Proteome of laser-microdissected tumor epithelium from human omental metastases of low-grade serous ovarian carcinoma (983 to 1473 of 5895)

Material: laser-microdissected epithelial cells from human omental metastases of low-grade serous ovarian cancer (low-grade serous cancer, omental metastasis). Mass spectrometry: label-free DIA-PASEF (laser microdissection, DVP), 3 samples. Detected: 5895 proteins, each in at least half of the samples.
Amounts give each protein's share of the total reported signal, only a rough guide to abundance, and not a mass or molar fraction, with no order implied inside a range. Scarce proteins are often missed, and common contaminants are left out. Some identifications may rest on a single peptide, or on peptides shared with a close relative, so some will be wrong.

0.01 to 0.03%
* ACADSB – Short/branched chain specific acyl-CoA dehydrogenase, mitochondrial
* ACLY – ATP-citrate synthase
* ACOT7 – Cytosolic acyl coenzyme A thioester hydrolase
* ADK – Adenosine kinase
* ADPRS – ADP-ribosylhydrolase ARH3
* AHSA1 – Activator of 90 kDa heat shock protein ATPase homolog 1
* AKAP12 – A-kinase anchor protein 12
* AKR7A2 – Aflatoxin B1 aldehyde reductase member 2
* ALDH18A1 – Delta-1-pyrroline-5-carboxylate synthase
* ALDH1B1 – Aldehyde dehydrogenase X, mitochondrial
* ALDOC – Fructose-bisphosphate aldolase C
* AMPD2 – AMP deaminase 2
* AP1B1 – AP-1 complex subunit beta-1
* AP1G1 – AP-1 complex subunit gamma-1
* AP1M2 – AP-1 complex subunit mu-2
* AP2A1 – AP-2 complex subunit alpha-1
* AP2B1 – AP-2 complex subunit beta
* APOA2 – Apolipoprotein A-II
* ARF5 – ADP-ribosylation factor 5
* ARF6 – ADP-ribosylation factor 6
* ARHGDIB – Rho GDP-dissociation inhibitor 2
* ARHGEF2 – Rho guanine nucleotide exchange factor 2
* ARL6IP4 – ADP-ribosylation factor-like protein 6-interacting protein 4
* ASAH1 – Acid ceramidase
* ATP2B4 – Plasma membrane calcium-transporting ATPase 4
* ATP5MF – ATP synthase F(0) complex subunit f, mitochondrial
* ATP5PF – ATP synthase peripheral stalk subunit F6, mitochondrial
* ATP6V0D1 – V-type proton ATPase subunit d 1
* ATP6V1E1 – V-type proton ATPase subunit E 1
* BAX – Apoptosis regulator BAX
* BCAS2 – Pre-mRNA-splicing factor SPF27
* BLVRA – Biliverdin reductase A
* BLVRB – Flavin reductase (NADPH)
* BRI3BP – BRI3-binding protein
* BROX – BRO1 domain-containing protein BROX
* BZW1 – eIF5-mimic protein 2
* C11orf54 – Ester hydrolase C11orf54
* C4orf36 – Uncharacterized protein C4orf36
* CACYBP – Calcyclin-binding protein
* CAD – Multifunctional protein CAD
* CALU – Calumenin
* CASK – Peripheral plasma membrane protein CASK
* CAVIN1 – Caveolae-associated protein 1
* CBX5 – Chromobox protein homolog 5
* CCDC33 – Coiled-coil domain-containing protein 33
* CCT6B – T-complex protein 1 subunit zeta-2
* CD99 – CD99 antigen
* CDC5L – Cell division cycle 5-like protein
* CDH1 – Cadherin-1
* CDH2 – Cadherin-2
* CDH6 – Cadherin-6
* CDS2 – Phosphatidate cytidylyltransferase 2
* CHD4 – Chromodomain-helicase-DNA-binding protein 4
* CHTOP – Chromatin target of PRMT1 protein
* CISD2 – CDGSH iron-sulfur domain-containing protein 2
* CKB – Creatine kinase B-type
* CKMT1A – Creatine kinase U-type, mitochondrial
* CLIC3 – Chloride intracellular channel protein 3
* CLTA – Clathrin light chain A
* CLTB – Clathrin light chain B
* CLTCL1 – Clathrin heavy chain 2
* CMPK1 – UMP-CMP kinase
* CNN2 – Calponin-2
* CNOT3 – CCR4-NOT transcription complex subunit 3
* CNP – 2',3'-cyclic-nucleotide 3'-phosphodiesterase
* COASY – Bifunctional coenzyme A synthase
* COPB1 – Coatomer subunit beta
* COPS4 – COP9 signalosome complex subunit 4
* COTL1 – Coactosin-like protein
* COX7A2 – Cytochrome c oxidase subunit 7A2, mitochondrial
* CPQ – Carboxypeptidase Q
* CPVL – Probable serine carboxypeptidase CPVL
* CSNK2A1 – Casein kinase II subunit alpha
* CUL4B – Cullin-4B
* CYB5B – Cytochrome b5 type B
* CYB5R1 – NADH-cytochrome b5 reductase 1
* CYBRD1 – Plasma membrane ascorbate-dependent reductase CYBRD1
* CYP2W1 – Cytochrome P450 2W1
* DBT – Lipoamide acyltransferase component of branched-chain alpha-keto acid dehydrogenase complex, mitochondrial
* DDRGK1 – DDRGK domain-containing protein 1
* DDX3X – ATP-dependent RNA helicase DDX3X
* DDX46 – Probable ATP-dependent RNA helicase DDX46
* DDX54 – ATP-dependent RNA helicase DDX54
* DDX6 – Probable ATP-dependent RNA helicase DDX6
* DHRS1 – Dehydrogenase/reductase SDR family member 1
* DIABLO – Diablo IAP-binding mitochondrial protein
* DNAJA1 – DnaJ homolog subfamily A member 1
* DNAJB1 – DnaJ homolog subfamily B member 1
* DNM1L – Dynamin-1-like protein
* DPM3 – Dolichol-phosphate mannosyltransferase subunit 3
* DSTN – Destrin
* DTYMK – Thymidylate kinase
* DYNC1I2 – Cytoplasmic dynein 1 intermediate chain 2
* EBNA1BP2 – Probable rRNA-processing protein EBP2
* ECI1 – Enoyl-CoA delta isomerase 1, mitochondrial
* EIF1B/EIF1 – Eukaryotic translation initiation factor 1b
* EIF2S3 – Eukaryotic translation initiation factor 2 subunit 3
* EIF3F – Eukaryotic translation initiation factor 3 subunit F
* EIF3I – Eukaryotic translation initiation factor 3 subunit I
* EIF3K – Eukaryotic translation initiation factor 3 subunit K
* EML2 – Echinoderm microtubule-associated protein-like 2
* EPS8L1 – Epidermal growth factor receptor kinase substrate 8-like protein 1
* EPS8L2 – Epidermal growth factor receptor kinase substrate 8-like protein 2
* ERH – Enhancer of rudimentary homolog
* ERLIN2 – Erlin-2
* ERMP1 – Endoplasmic reticulum metallopeptidase 1
* ERP29 – Endoplasmic reticulum resident protein 29
* ETF1 – Eukaryotic peptide chain release factor subunit 1
* F2 – Prothrombin
* FABP4 – Fatty acid-binding protein, adipocyte
* FARP1 – FERM, ARHGEF and pleckstrin domain-containing protein 1
* FARSA – Phenylalanine--tRNA ligase alpha subunit
* FGA – Fibrinogen alpha chain
* FHL2 – Four and a half LIM domains protein 2
* FKBP9 – Peptidyl-prolyl cis-trans isomerase FKBP9
* FMC1 – Protein FMC1 homolog
* FOXK1 – Forkhead box protein K1
* FTH1 – Ferritin heavy chain
* GALNT2 – Polypeptide N-acetylgalactosaminyltransferase 2
* GCA – Grancalcin
* GCN1 – Stalled ribosome sensor GCN1
* GFM1 – Elongation factor G, mitochondrial
* GNA11 – Guanine nucleotide-binding protein subunit alpha-11
* GNAI3 – Guanine nucleotide-binding protein G(i) subunit alpha-3
* GNAS – Guanine nucleotide-binding protein G(s) subunit alpha isoforms short
* GOLM1 – Golgi membrane protein 1
* GOT1 – Aspartate aminotransferase, cytoplasmic
* GPS1 – COP9 signalosome complex subunit 1
* GRB2 – Growth factor receptor-bound protein 2
* GSTM1 – Glutathione S-transferase Mu 1
* GTPBP3 – 5-taurinomethyluridine-[tRNA] synthase subunit GTPB3, mitochondrial
* GTPBP4 – GTP-binding protein 4
* HDGFL2 – Hepatoma-derived growth factor-related protein 2
* HDHD3 – Haloacid dehalogenase-like hydrolase domain-containing protein 3
* HEBP1 – Heme-binding protein 1
* HEXB – Beta-hexosaminidase subunit beta
* HLA-B – HLA class I histocompatibility antigen, B alpha chain
* HLA-DRA – HLA class II histocompatibility antigen, DR alpha chain
* HNRNPH2 – Heterogeneous nuclear ribonucleoprotein H2
* HPX – Hemopexin
* HSD17B4 – Peroxisomal multifunctional enzyme type 2
* HSPA2 – Heat shock-related 70 kDa protein 2
* HSPA4 – Heat shock 70 kDa protein 4
* HSPG2 – Basement membrane-specific heparan sulfate proteoglycan core protein
* HSPH1 – Heat shock protein 105 kDa
* IAH1 – Isoamyl acetate-hydrolyzing esterase 1 homolog
* IFI16 – Gamma-interferon-inducible protein 16
* IGF2BP2 – Insulin-like growth factor 2 mRNA-binding protein 2
* ILKAP – Integrin-linked kinase-associated serine/threonine phosphatase 2C
* ING5 – Inhibitor of growth protein 5
* INTS7 – Integrator complex subunit 7
* IPO4 – Importin-4
* IPO9 – Importin-9
* IRF2BP2 – Interferon regulatory factor 2-binding protein 2
* IRF2BPL – Probable E3 ubiquitin-protein ligase IRF2BPL
* ISOC1 – Isochorismatase domain-containing protein 1
* ISOC2 – Isochorismatase domain-containing protein 2
* ITGB4 – Integrin beta-4
* KARS1 – Lysine--tRNA ligase
* KIF5B – Kinesin-1 heavy chain
* KNG1 – Kininogen-1
* KPNA4 – Importin subunit alpha-3
* KRAS – GTPase KRas
* LAMA3 – Laminin subunit alpha-3
* LAMA5 – Laminin subunit alpha-5
* LAMC1 – Laminin subunit gamma-1
* LAMC2 – Laminin subunit gamma-2
* LRRC47 – Leucine-rich repeat-containing protein 47
* LSR – Lipolysis-stimulated lipoprotein receptor
* LTC4S – Leukotriene C4 synthase
* LUM – Lumican
* LYPLA2 – Acyl-protein thioesterase 2
* MAGOH – Protein mago nashi homolog
* MAP3K3 – Mitogen-activated protein kinase kinase kinase 3
* MAPRE1 – Microtubule-associated protein RP/EB family member 1
* MBOAT7 – Membrane-bound acylglycerophosphatidylinositol O-acyltransferase MBOAT7
* MCCC2 – Methylcrotonoyl-CoA carboxylase beta chain, mitochondrial
* MCM3 – DNA replication licensing factor MCM3
* MCM5 – DNA replication licensing factor MCM5
* MCM6 – DNA replication licensing factor MCM6
* MCM7 – DNA replication licensing factor MCM7
* MCU – Calcium uniporter protein, mitochondrial
* MDN1 – Midasin
* ME2 – NAD-dependent malic enzyme, mitochondrial
* MECP2 – Methyl-CpG-binding protein 2
* MORC2 – ATPase MORC2
* MRPS34 – Small ribosomal subunit protein mS34
* MTCH1 – Mitochondrial carrier homolog 1
* MTCH2 – Mitochondrial carrier homolog 2
* MTMR11 – Myotubularin-related protein 11
* MTPN – Myotrophin
* MUC16 – Mucin-16
* MYEF2 – Myelin expression factor 2
* MYEF2 – Isoform of Q9P2K5, Myelin expression factor 2
* MYG1 – MYG1 exonuclease
* N4BP3 – NEDD4-binding protein 3
* NACA – Nascent polypeptide-associated complex subunit alpha, muscle-specific form
* NAGK – N-acetyl-D-glucosamine kinase
* NAPRT – Nicotinate phosphoribosyltransferase
* NAT10 – RNA cytidine acetyltransferase
* NCLN – BOS complex subunit NCLN
* NCOA5 – Nuclear receptor coactivator 5
* NDRG1 – Protein NDRG1
* NDUFA2 – NADH dehydrogenase [ubiquinone] 1 alpha subcomplex subunit 2
* NDUFA7 – NADH dehydrogenase [ubiquinone] 1 alpha subcomplex subunit 7
* NDUFA9 – NADH dehydrogenase [ubiquinone] 1 alpha subcomplex subunit 9, mitochondrial
* NDUFB10 – NADH dehydrogenase [ubiquinone] 1 beta subcomplex subunit 10
* NDUFB2 – NADH dehydrogenase [ubiquinone] 1 beta subcomplex subunit 2, mitochondrial
* NDUFB6 – NADH dehydrogenase [ubiquinone] 1 beta subcomplex subunit 6
* NDUFS2 – NADH dehydrogenase [ubiquinone] iron-sulfur protein 2, mitochondrial
* NDUFS5 – NADH dehydrogenase [ubiquinone] iron-sulfur protein 5
* NFIC – Nuclear factor 1 C-type
* NIPSNAP1 – Protein NipSnap homolog 1
* NIT1 – Deaminated glutathione amidase
* NIT2 – Omega-amidase NIT2
* NME2 – Nucleoside diphosphate kinase B
* NME3 – Nucleoside diphosphate kinase 3
* NNT – NAD(P) transhydrogenase, mitochondrial
* NPTN – Neuroplastin
* NSF – Vesicle-fusing ATPase
* NSFL1C – NSFL1 cofactor p47
* NSUN2 – RNA cytosine C(5)-methyltransferase NSUN2
* NUCB1 – Nucleobindin-1
* NUP210 – Nuclear pore membrane glycoprotein 210
* OPA1 – Dynamin-like GTPase OPA1, mitochondrial
* PABPN1/BCL2L2 – Polyadenylate-binding protein 2
* PACSIN2 – Protein kinase C and casein kinase substrate in neurons protein 2
* PCCA – Propionyl-CoA carboxylase alpha chain, mitochondrial
* PCCB – Propionyl-CoA carboxylase beta chain, mitochondrial
* PCNA – Proliferating cell nuclear antigen
* PDHB – Pyruvate dehydrogenase E1 component subunit beta, mitochondrial
* PEA15 – Astrocytic phosphoprotein PEA-15
* PEF1 – Peflin
* PEPD – Xaa-Pro dipeptidase
* PES1 – Pescadillo homolog
* PFKL – ATP-dependent 6-phosphofructokinase, liver type
* PFN2 – Profilin-2
* PGAM5 – Serine/threonine-protein phosphatase PGAM5, mitochondrial
* PGM3 – Phosphoacetylglucosamine mutase
* PHF5A – PHD finger-like domain-containing protein 5A
* PHPT1 – 14 kDa phosphohistidine phosphatase
* PKP4 – Plakophilin-4
* PLCD3 – 1-phosphatidylinositol 4,5-bisphosphate phosphodiesterase delta-3
* PLIN3 – Perilipin-3
* PNN – Pinin
* PNPT1 – Polyribonucleotide nucleotidyltransferase 1, mitochondrial
* PODXL – Podocalyxin
* POLD1 – DNA polymerase delta catalytic subunit
* POR – NADPH--cytochrome P450 reductase
* PPID – Peptidyl-prolyl cis-trans isomerase D
* PPIF – Peptidyl-prolyl cis-trans isomerase F, mitochondrial
* PPP1R12A – Protein phosphatase 1 regulatory subunit 12A
* PPP2R2A – Serine/threonine-protein phosphatase 2A 55 kDa regulatory subunit B alpha isoform
* PPP3CA – Protein phosphatase 3 catalytic subunit alpha
* PRDX4 – Peroxiredoxin-4
* PREP – Prolyl endopeptidase
* PRKAR2A – cAMP-dependent protein kinase type II-alpha regulatory subunit
* PRPF3 – U4/U6 small nuclear ribonucleoprotein Prp3
* PSAT1 – Phosphoserine aminotransferase
* PSIP1 – PC4 and SFRS1-interacting protein
* PSMA2 – Proteasome subunit alpha type-2
* PSMB3 – Proteasome subunit beta type-3
* PSMB7 – Proteasome subunit beta type-7
* PSMC2 – 26S proteasome regulatory subunit 7
* PSMC4 – 26S proteasome regulatory subunit 6B
* PSMC5 – 26S proteasome regulatory subunit 8
* PSMC6 – 26S proteasome regulatory subunit 10B
* PSMD13 – 26S proteasome non-ATPase regulatory subunit 13
* PSMD2 – 26S proteasome non-ATPase regulatory subunit 2
* PSMD7 – 26S proteasome non-ATPase regulatory subunit 7
* PSMD8 – 26S proteasome non-ATPase regulatory subunit 8
* PSME3 – Proteasome activator complex subunit 3
* PTGIS – Prostacyclin synthase
* PTGR2 – Prostaglandin reductase 2
* PTGS1 – Prostaglandin G/H synthase 1
* PTMA – Prothymosin alpha
* PTPN11 – Tyrosine-protein phosphatase non-receptor type 11
* PURA – Transcriptional activator protein Pur-alpha
* PUS1 – Pseudouridylate synthase 1 homolog
* RAB1B – Ras-related protein Rab-1B
* RAB25 – Ras-related protein Rab-25
* RAB5C – Ras-related protein Rab-5C
* RAD50 – DNA repair protein RAD50
* RALB – Ras-related protein Ral-B
* RANBP1 – Ran-specific GTPase-activating protein
* RANGAP1 – Ran GTPase-activating protein 1
* RBM10 – RNA-binding protein 10
* RBM3 – RNA-binding protein 3
* RBM8A – RNA-binding protein 8A
* RCN2 – Reticulocalbin-2
* RDH14 – Retinol dehydrogenase 14
* RECQL – ATP-dependent DNA helicase Q1
* RHOG – Rho-related GTP-binding protein RhoG
* RPE – Ribulose-phosphate 3-epimerase
* RPL29 – Large ribosomal subunit protein eL29
* RPL36A – Large ribosomal subunit protein eL42
* RPRD1B – Regulation of nuclear pre-mRNA domain-containing protein 1B
* RPS27 – Small ribosomal subunit protein eS27
* RRP12 – RRP12-like protein
* RRP9 – U3 small nucleolar RNA-interacting protein 2
* RTRAF – RNA transcription, translation and transport factor protein
* S100A1 – Protein S100-A1
* SAFB – Scaffold attachment factor B1
* SCRN1 – Secernin-1
* SEC31A – Protein transport protein Sec31A
* SEPHS1 – Selenide, water dikinase 1
* SEPTIN11 – Septin-11
* SERPINB1 – Leukocyte elastase inhibitor
* SERPINB6 – Serpin B6
* SERPING1 – Plasma protease C1 inhibitor
* SF3A2 – Splicing factor 3A subunit 2
* SF3A3 – Splicing factor 3A subunit 3
* SFXN3 – Sideroflexin-3
* SGPL1 – Sphingosine-1-phosphate lyase 1
* SGSH – N-sulphoglucosamine sulphohydrolase
* SKP1 – S-phase kinase-associated protein 1
* SLC25A11 – Mitochondrial 2-oxoglutarate/malate carrier protein
* SLC25A12 – Electrogenic aspartate/glutamate antiporter SLC25A12, mitochondrial
* SLC25A13 – Electrogenic aspartate/glutamate antiporter SLC25A13, mitochondrial
* SLC25A6 – ADP/ATP translocase 3
* SLC27A1 – Long-chain fatty acid transport protein 1
* SLFN5 – Schlafen family member 5
* SLIRP – SRA stem-loop-interacting RNA-binding protein, mitochondrial
* SMARCC2 – SWI/SNF complex subunit SMARCC2
* SMC3 – Structural maintenance of chromosomes protein 3
* SMU1 – WD40 repeat-containing protein SMU1
* SNRPC – U1 small nuclear ribonucleoprotein C
* SNRPE – Small nuclear ribonucleoprotein E
* SNTB2 – Beta-2-syntrophin
* SNW1 – SNW domain-containing protein 1
* SRSF9 – Serine/arginine-rich splicing factor 9
* SSR4 – Translocon-associated protein subunit delta
* STEAP3 – Metalloreductase STEAP3
* STOM – Stomatin
* SUCLA2 – Succinate--CoA ligase [ADP-forming] subunit beta, mitochondrial
* SUCLG2 – Succinate--CoA ligase [GDP-forming] subunit beta, mitochondrial
* SUMO2 – Small ubiquitin-related modifier 2
* SUN2 – SUN domain-containing protein 2
* SUPT16H – FACT complex subunit SPT16
* SUSD2 – Sushi domain-containing protein 2
* TANC1 – Protein TANC1
* TAPBP – Tapasin
* TARDBP – TAR DNA-binding protein 43
* TCOF1 – Treacle protein
* TES – Testin
* TGFBI – Transforming growth factor-beta-induced protein ig-h3
* TIA1 – Cytotoxic granule associated RNA binding protein TIA1
* TIMM9 – Mitochondrial import inner membrane translocase subunit Tim9
* TM9SF2 – Transmembrane 9 superfamily member 2
* TMCO1 – Calcium load-activated calcium channel
* TMED2 – Transmembrane emp24 domain-containing protein 2
* TMEM33 – Transmembrane protein 33
* TMOD1 – Tropomodulin-1
* TMX4 – Thioredoxin-related transmembrane protein 4
* TNC – Tenascin
* TNFAIP2 – Tumor necrosis factor alpha-induced protein 2
* TNKS1BP1 – 182 kDa tankyrase-1-binding protein
* TNPO1 – Transportin-1
* TNRC18 – Trinucleotide repeat-containing gene 18 protein
* TNS3 – Tensin-3
* TOMM70 – Mitochondrial import receptor subunit TOM70
* TOP2B – DNA topoisomerase 2-beta
* TOR1AIP1 – Torsin-1A-interacting protein 1
* TP53RK – EKC/KEOPS complex subunit TP53RK
* TPD52 – Tumor protein D52
* TPP1 – Tripeptidyl-peptidase 1
* TRAM1 – Translocating chain-associated membrane protein 1
* TRANK1 – TPR and ankyrin repeat-containing protein 1
* TRAPPC3 – Trafficking protein particle complex subunit 3
* TRIM23 – E3 ubiquitin-protein ligase TRIM23
* TSPAN3 – Tetraspanin-3
* TST – Thiosulfate sulfurtransferase
* TTLL12 – Tubulin--tyrosine ligase-like protein 12
* TUBA4B – Tubulin-like protein alpha-4B
* TUBB6 – Tubulin beta-6 chain
* TXNDC17 – Thioredoxin domain-containing protein 17
* U2SURP – U2 snRNP-associated SURP motif-containing protein
* UBE2D3 – Ubiquitin-conjugating enzyme E2 D3
* UBE2M – NEDD8-conjugating enzyme Ubc12
* UFC1 – Ubiquitin-fold modifier-conjugating enzyme 1
* UGDH – UDP-glucose 6-dehydrogenase
* UQCR10 – Cytochrome b-c1 complex subunit 9
* USO1 – General vesicular transport factor p115
* USP36 – Ubiquitin carboxyl-terminal hydrolase 36
* VAMP3 – Vesicle-associated membrane protein 3
* VARS1 – Valine--tRNA ligase
* VCAN – Versican core protein
* VDAC3 – Non-selective voltage-gated ion channel VDAC3
* VPS29 – Vacuolar protein sorting-associated protein 29
* VPS4B – Vacuolar protein sorting-associated protein 4B
* VTA1 – Vacuolar protein sorting-associated protein VTA1 homolog
* VWA5A – von Willebrand factor A domain-containing protein 5A
* WASF2 – Actin-binding protein WASF2
* WBP11 – WW domain-binding protein 11
* WDR12 – Ribosome biogenesis protein WDR12
* XPNPEP3 – Xaa-Pro aminopeptidase 3
* XPO7 – Exportin-7
* XPR1 – Solute carrier family 53 member 1
* XRN2 – 5'-3' exoribonuclease 2
* YBX3 – Y-box-binding protein 3
* YLPM1 – YLP motif-containing protein 1
* ZFR – Zinc finger RNA-binding protein
* ZNF512 – Zinc finger protein 512

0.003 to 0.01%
* A2M – Alpha-2-macroglobulin
* ACTL6A – Actin-like protein 6A
* AFDN – Afadin
* AGO1 – Protein argonaute-1
* AIP – AH receptor-interacting protein
* ANK3 – Ankyrin-3
* ARL1 – ADP-ribosylation factor-like protein 1
* BAZ1B – Tyrosine-protein kinase BAZ1B
* BTF3L4 – Transcription factor BTF3 homolog 4
* CDV3 – Protein CDV3 homolog
* CNN3 – Calponin-3
* DPY30 – Protein dpy-30 homolog
* EHD4 – EH domain-containing protein 4
* EIF4E – Eukaryotic translation initiation factor 4E
* ELOB – Elongin-B
* ESRP1 – Epithelial splicing regulatory protein 1
* FKBP1A – Peptidyl-prolyl cis-trans isomerase FKBP1A
* FLII – Protein flightless-1 homolog
* FN3KRP – Ketosamine-3-kinase
* FTSJ3 – pre-rRNA 2'-O-ribose RNA methyltransferase FTSJ3
* GLG1 – Golgi apparatus protein 1
* GLS – Glutaminase kidney isoform, mitochondrial
* GLYR1 – Cytokine-like nuclear factor N-PAC
* GUK1 – Guanylate kinase
* HEXA – Beta-hexosaminidase subunit alpha
* HTATSF1 – 17S U2 SnRNP complex component HTATSF1
* INF2 – Inverted formin-2
* IPO5 – Importin-5
* KMT2D – Histone-lysine N-methyltransferase 2D
* LACTB2 – Endoribonuclease LACTB2
* LARS1 – Leucine--tRNA ligase, cytoplasmic
* LRBA – Lipopolysaccharide-responsive and beige-like anchor protein
* LY9 – T-lymphocyte surface antigen Ly-9
* M6PR – Cation-dependent mannose-6-phosphate receptor
* MGST1 – Microsomal glutathione S-transferase 1
* MSLN – Mesothelin
* MXRA7 – Matrix-remodeling-associated protein 7
* MYLK – Myosin light chain kinase, smooth muscle
* NDUFA4 – Cytochrome c oxidase subunit NDUFA4
* NECTIN2 – Nectin-2
* NRM – Nurim
* NUDCD2 – NudC domain-containing protein 2
* NUP214 – Nuclear pore complex protein Nup214
* NUP98 – Nuclear pore complex protein Nup98-Nup96
* OCIAD1 – OCIA domain-containing protein 1
* OGA – Protein O-GlcNAcase
* PCK2 – Phosphoenolpyruvate carboxykinase [GTP], mitochondrial
* PCYT1A – Choline-phosphate cytidylyltransferase A
* PDAP1 – 28 kDa heat- and acid-stable phosphoprotein
* PDCD10 – Programmed cell death protein 10
* PDF – Peptide deformylase, mitochondrial
* PDLIM4 – PDZ and LIM domain protein 4
* POLR2B – DNA-directed RNA polymerase II subunit RPB2
* PPP1CA – Serine/threonine-protein phosphatase PP1-alpha catalytic subunit
* PPP1R21 – Protein phosphatase 1 regulatory subunit 21
* PRELP – Prolargin
* PRKACA – cAMP-dependent protein kinase catalytic subunit alpha
* PSMB5 – Proteasome subunit beta type-5
* PSMB8 – Proteasome subunit beta type-8
* PSMD14 – 26S proteasome non-ATPase regulatory subunit 14
* PSMD6 – 26S proteasome non-ATPase regulatory subunit 6
* PTGFRN – Prostaglandin F2 receptor negative regulator
* RAB5A – Ras-related protein Rab-5A
* RBM12 – RNA-binding protein 12
* RBM17 – Splicing factor 45
* RBM22 – Pre-mRNA-splicing factor RBM22
* RBM4B – RNA-binding protein 4B
* RPA1 – Replication protein A 70 kDa DNA-binding subunit
* RPS12 – Small ribosomal subunit protein eS12
* S100A2 – Protein S100-A2
* SAE1 – SUMO-activating enzyme subunit 1
* SEC23A – Protein transport protein Sec23A
* SEC24C – Protein transport protein Sec24C
* SH3BGRL – Adapter SH3BGRL
* SMARCA4 – SWI/SNF-related matrix-associated actin-dependent regulator of chromatin subfamily A member 4
* SNX2 – Sorting nexin-2
* SPTLC1 – Serine palmitoyltransferase 1
* STT3B – Dolichyl-diphosphooligosaccharide--protein glycosyltransferase subunit STT3B
* TARS2 – Threonine--tRNA ligase, mitochondrial
* TBL1XR1 – F-box-like/WD repeat-containing protein TBL1XR1
* TMX3 – Protein disulfide-isomerase TMX3
* TOMM34 – Mitochondrial import receptor subunit TOM34
* TSGA10 – Testis-specific gene 10 protein
* UBE2L3 – Ubiquitin-conjugating enzyme E2 L3
* UFM1 – Ubiquitin-fold modifier 1
* UPF1 – Regulator of nonsense transcripts 1
* WRNIP1 – ATPase WRNIP1
* ZRANB2 – Zinc finger Ran-binding domain-containing protein 2